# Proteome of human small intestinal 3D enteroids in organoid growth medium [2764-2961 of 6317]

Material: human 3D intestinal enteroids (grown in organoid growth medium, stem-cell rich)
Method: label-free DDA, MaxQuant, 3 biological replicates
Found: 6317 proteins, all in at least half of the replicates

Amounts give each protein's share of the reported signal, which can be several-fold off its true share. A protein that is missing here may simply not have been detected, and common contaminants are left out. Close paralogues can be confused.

| symbol | protein name | share (ppm) |
| --- | --- | --- |
| EIF4EBP1 | Eukaryotic translation initiation factor 4E-binding protein 1 | 26 |
| SH3BGRL2 | SH3 domain-binding glutamic acid-rich-like protein 2 | 26 |
| ATG16L1 | Autophagy-related protein 16-1 | 26 |
| UBE2V2 | Ubiquitin-conjugating enzyme E2 variant 2 | 26 |
| MRPL53 | Large ribosomal subunit protein mL53 | 26 |
| SLC30A7 | Zinc transporter 7 | 26 |
| ME3 | NADP-dependent malic enzyme, mitochondrial | 26 |
| GCSH | Glycine cleavage system H protein, mitochondrial | 26 |
| RIPK1 | Receptor-interacting serine/threonine-protein kinase 1 | 26 |
| EPHA1 | Ephrin type-A receptor 1 | 26 |
| NRDC | Nardilysin | 26 |
| SETD3 | Actin-histidine N-methyltransferase | 26 |
| UBA5 | Ubiquitin-like modifier-activating enzyme 5 | 26 |
| STX5 | Syntaxin-5 | 26 |
| TBC1D23 | TBC1 domain family member 23 | 26 |
| UQCRH/UQCRHL | Cytochrome b-c1 complex subunit 6, mitochondrial | 26 |
| CZIB | CXXC motif containing zinc binding protein | 26 |
| PEF1 | Peflin | 26 |
| COX15 | Heme A synthase COX15 | 26 |
| LEMD3 | Inner nuclear membrane protein Man1 | 26 |
| RAB4A | Ras-related protein Rab-4A | 26 |
| B4GALT1 | Beta-1,4-galactosyltransferase 1 | 26 |
| TTC19 | Tetratricopeptide repeat protein 19, mitochondrial | 26 |
| UBR1 | E3 ubiquitin-protein ligase UBR1 | 26 |
| PIGK | GPI-anchor transamidase | 26 |
| RPF2 | Ribosome production factor 2 homolog | 26 |
| SLC7A5 | Large neutral amino acids transporter small subunit 1 | 26 |
| ZNF326 | DBIRD complex subunit ZNF326 | 25 |
| BRCC3 | Lys-63-specific deubiquitinase BRCC36 | 25 |
| PTK2 | Focal adhesion kinase 1 | 25 |
| UTP15 | U3 small nucleolar RNA-associated protein 15 homolog | 25 |
| STK11IP | Serine/threonine-protein kinase 11-interacting protein | 25 |
| PEX14 | Peroxisomal membrane protein PEX14 | 25 |
| NEDD4L | E3 ubiquitin-protein ligase NEDD4-like | 25 |
| OCLN | Occludin | 25 |
| MICAL1 | [F-actin]-monooxygenase MICAL1 | 25 |
| MYO15B | Unconventional myosin-XVB | 25 |
| PPP2R5E | Serine/threonine-protein phosphatase 2A 56 kDa regulatory subunit epsilon isoform | 25 |
| ABCB8 | Mitochondrial potassium channel ATP-binding subunit | 25 |
| SLC9A1 | Sodium/hydrogen exchanger 1 | 25 |
| LRCH1 | Leucine-rich repeat and calponin homology domain-containing protein 1 | 25 |
| GLYR1 | Cytokine-like nuclear factor N-PAC | 25 |
| AP1S1 | AP-1 complex subunit sigma-1A | 25 |
| GOSR1 | Golgi SNAP receptor complex member 1 | 25 |
| RBM3 | RNA-binding protein 3 | 25 |
| PLEKHS1 | Pleckstrin homology domain-containing family S member 1 | 25 |
| SLC27A4 | Long-chain fatty acid transport protein 4 | 25 |
| TMEM126A | Transmembrane protein 126A | 25 |
| GHITM | Growth hormone-inducible transmembrane protein | 25 |
| OSGEP | tRNA N6-adenosine threonylcarbamoyltransferase | 25 |
| QRICH1 | Transcriptional regulator QRICH1 | 25 |
| MRPS6 | Small ribosomal subunit protein bS6m | 25 |
| NLN | Neurolysin, mitochondrial | 25 |
| HSPBP1 | Hsp70-binding protein 1 | 25 |
| PRODH | Proline dehydrogenase 1, mitochondrial | 25 |
| NUDT16 | U8 snoRNA-decapping enzyme | 25 |
| MRPS18B | Small ribosomal subunit protein mS40 | 25 |
| DCTN3 | Dynactin subunit 3 | 25 |
| DHX16 | Pre-mRNA-splicing factor ATP-dependent RNA helicase DHX16 | 25 |
| MVK | Mevalonate kinase | 25 |
| EPHB4 | Ephrin type-B receptor 4 | 25 |
| SPG11 | Spatacsin | 25 |
| CLU | Clusterin | 25 |
| OSBPL10 | Oxysterol-binding protein-related protein 10 | 25 |
| CAMSAP3 | Calmodulin-regulated spectrin-associated protein 3 | 25 |
| OXSM | 3-oxoacyl-[acyl-carrier-protein] synthase, mitochondrial | 25 |
| SPCS1 | Signal peptidase complex subunit 1 | 24 |
| ATP6AP2 | Renin receptor | 24 |
| CTBS | Di-N-acetylchitobiase | 24 |
| LHPP | Phospholysine phosphohistidine inorganic pyrophosphate phosphatase | 24 |
| GALK2 | N-acetylgalactosamine kinase | 24 |
| NOB1 | RNA-binding protein NOB1 | 24 |
| WDR45B | WD repeat domain phosphoinositide-interacting protein 3 | 24 |
| COPS7B | COP9 signalosome complex subunit 7b | 24 |
| POLR2E | DNA-directed RNA polymerases I, II, and III subunit RPABC1 | 24 |
| BCKDK | Branched-chain alpha-ketoacid dehydrogenase kinase | 24 |
| TMF1 | TATA element modulatory factor | 24 |
| RAP1A | Ras-related protein Rap-1A | 24 |
| COL6A1 | Collagen alpha-1(VI) chain | 24 |
| ERBB3 | Receptor tyrosine-protein kinase erbB-3 | 24 |
| MRPS16 | Small ribosomal subunit protein bS16m | 24 |
| ZNF185 | Zinc finger protein 185 | 24 |
| ELP2 | Elongator complex protein 2 | 24 |
| CLDN3 | Claudin-3 | 24 |
| BRI3BP | BRI3-binding protein | 24 |
| PIK3R4 | Phosphoinositide 3-kinase regulatory subunit 4 | 24 |
| HEPH | Hephaestin | 24 |
| ABCB7 | Iron-sulfur clusters transporter ABCB7, mitochondrial | 24 |
| RRP1 | Ribosomal RNA processing protein 1 homolog A | 24 |
| VWA1 | von Willebrand factor A domain-containing protein 1 | 24 |
| ENTPD2 | Ectonucleoside triphosphate diphosphohydrolase 2 | 24 |
| RPS29 | Small ribosomal subunit protein uS14 | 24 |
| POLR2C | DNA-directed RNA polymerase II subunit RPB3 | 24 |
| PLA2G4A | Cytosolic phospholipase A2 | 24 |
| FRYL | Protein furry homolog-like | 24 |
| PDLIM2 | PDZ and LIM domain protein 2 | 24 |
| DENR | Density-regulated protein | 24 |
| EMC2 | ER membrane protein complex subunit 2 | 24 |
| NDUFA11 | NADH dehydrogenase [ubiquinone] 1 alpha subcomplex subunit 11 | 24 |
| CYSTM1 | Cysteine-rich and transmembrane domain-containing protein 1 | 24 |
| RCOR1 | REST corepressor 1 | 24 |
| CYP4F12 | Cytochrome P450 4F12 | 24 |
| NUP58 | Nucleoporin p58/p45 | 24 |
| HTATSF1 | 17S U2 SnRNP complex component HTATSF1 | 24 |
| HTATIP2 | Protein HTATIP2 | 24 |
| GLB1L2 | Beta-galactosidase-1-like protein 2 | 24 |
| SHTN1 | Shootin-1 | 24 |
| DYNLT1 | Dynein light chain Tctex-type 1 | 24 |
| EPS8L1 | Epidermal growth factor receptor kinase substrate 8-like protein 1 | 24 |
| NDUFS6 | NADH dehydrogenase [ubiquinone] iron-sulfur protein 6, mitochondrial | 24 |
| MRPL22 | Large ribosomal subunit protein uL22m | 24 |
| ARHGEF7 | Rho guanine nucleotide exchange factor 7 | 23 |
| KIF2A | Kinesin-like protein KIF2A | 23 |
| PLEKHA1 | Pleckstrin homology domain-containing family A member 1 | 23 |
| HSD17B7 | 3-keto-steroid reductase/17-beta-hydroxysteroid dehydrogenase 7 | 23 |
| PPP1R8 | Nuclear inhibitor of protein phosphatase 1 | 23 |
| HPDL | 4-hydroxyphenylpyruvate dioxygenase-like protein | 23 |
| PFDN1 | Prefoldin subunit 1 | 23 |
| EPB41 | Protein 4.1 | 23 |
| SCYL2 | SCY1-like protein 2 | 23 |
| IMPA1 | Inositol monophosphatase 1 | 23 |
| CADPS | Calcium-dependent secretion activator 1 | 23 |
| ODR4 | Protein odr-4 homolog | 23 |
| PTPN6 | Tyrosine-protein phosphatase non-receptor type 6 | 23 |
| CLYBL | Citramalyl-CoA lyase, mitochondrial | 23 |
| HIGD2A | HIG1 domain family member 2A, mitochondrial | 23 |
| MLF2 | Myeloid leukemia factor 2 | 23 |
| ADAP1 | Arf-GAP with dual PH domain-containing protein 1 | 23 |
| FDX1 | Adrenodoxin, mitochondrial | 23 |
| TMEM167A | Protein kish-A | 23 |
| AUH | Methylglutaconyl-CoA hydratase, mitochondrial | 23 |
| LSM14A | Protein LSM14 homolog A | 23 |
| PGP | Glycerol-3-phosphate phosphatase | 23 |
| TMEM30A | Cell cycle control protein 50A | 23 |
| RHBDD2 | Rhomboid domain-containing protein 2 | 23 |
| PPP1CC | Serine/threonine-protein phosphatase PP1-gamma catalytic subunit | 23 |
| PUM3 | Pumilio homolog 3 | 23 |
| NOL10 | Nucleolar protein 10 | 23 |
| DPY19L1 | Protein C-mannosyl-transferase DPY19L1 | 23 |
| VPS25 | Vacuolar protein-sorting-associated protein 25 | 23 |
| ALDH6A1 | Methylmalonate-semialdehyde/malonate-semialdehyde dehydrogenase [acylating], mitochondrial | 23 |
| NRBP1 | Nuclear receptor-binding protein | 23 |
| NT5DC2 | 5'-nucleotidase domain-containing protein 2 | 23 |
| CBX1 | Chromobox protein homolog 1 | 23 |
| ARSA | Arylsulfatase A | 23 |
| VPS33A | Vacuolar protein sorting-associated protein 33A | 23 |
| SNX4 | Sorting nexin-4 | 23 |
| RPL7L1 | Ribosomal protein uL30-like | 23 |
| TUBGCP3 | Gamma-tubulin complex component 3 | 23 |
| THUMPD1 | THUMP domain-containing protein 1 | 23 |
| MRPS24 | Small ribosomal subunit protein uS3m | 23 |
| AHR | Aryl hydrocarbon receptor | 23 |
| THOC3 | THO complex subunit 3 | 23 |
| STK10 | Serine/threonine-protein kinase 10 | 23 |
| FAR1 | Fatty acyl-CoA reductase 1 | 23 |
| TUBGCP2 | Gamma-tubulin complex component 2 | 23 |
| FADD | FAS-associated death domain protein | 23 |
| TOM1 | Target of Myb1 membrane trafficking protein | 23 |
| CHMP1B | Charged multivesicular body protein 1b | 23 |
| WBP2 | WW domain-binding protein 2 | 23 |
| RBM12 | RNA-binding protein 12 | 22 |
| PSME4 | Proteasome activator complex subunit 4 | 22 |
| TM7SF2 | Delta(14)-sterol reductase TM7SF2 | 22 |
| CAVIN1 | Caveolae-associated protein 1 | 22 |
| CCDC22 | Coiled-coil domain-containing protein 22 | 22 |
| EXOC3 | Exocyst complex component 3 | 22 |
| SNX3 | Sorting nexin-3 | 22 |
| DLG3 | Disks large homolog 3 | 22 |
| ACOX3 | Peroxisomal acyl-coenzyme A oxidase 3 | 22 |
| SMPDL3B | Acid sphingomyelinase-like phosphodiesterase 3b | 22 |
| BOP1 | Ribosome biogenesis protein BOP1 | 22 |
| ARFGEF1 | Brefeldin A-inhibited guanine nucleotide-exchange protein 1 | 22 |
| MRPL40 | Large ribosomal subunit protein mL40 | 22 |
| ACOT11 | Acyl-coenzyme A thioesterase 11 | 22 |
| MRPL9 | Large ribosomal subunit protein bL9m | 22 |
| LTN1 | E3 ubiquitin-protein ligase listerin | 22 |
| DIP2B | Disco-interacting protein 2 homolog B | 22 |
| IAH1 | Isoamyl acetate-hydrolyzing esterase 1 homolog | 22 |
| PHF5A | PHD finger-like domain-containing protein 5A | 22 |
| BRK1 | Protein BRICK1 | 22 |
| SEH1L | Nucleoporin SEH1 | 22 |
| PTPRK | Receptor-type tyrosine-protein phosphatase kappa | 22 |
| CMC1 | COX assembly mitochondrial protein homolog | 22 |
| NCKIPSD | NCK-interacting protein with SH3 domain | 22 |
| NADK2 | NAD kinase 2, mitochondrial | 22 |
| BCCIP | BRCA2 and CDKN1A-interacting protein | 22 |
| LRRFIP2 | Leucine-rich repeat flightless-interacting protein 2 | 22 |
| VIRMA | Protein virilizer homolog | 22 |
| CDK9 | Cyclin-dependent kinase 9 | 22 |
| WNK1 | Serine/threonine-protein kinase WNK1 | 22 |
| TRA2A | Transformer-2 protein homolog alpha | 22 |
| ZC3H18 | Zinc finger CCCH domain-containing protein 18 | 22 |
| GLUL | Glutamine synthetase | 22 |
| TBC1D8B | TBC1 domain family member 8B | 22 |
| NFKB1 | Nuclear factor NF-kappa-B p105 subunit | 22 |
| VAMP8 | Vesicle-associated membrane protein 8 | 22 |
| RAB8B | Ras-related protein Rab-8B | 22 |
| IFI30 | Gamma-interferon-inducible lysosomal thiol reductase | 22 |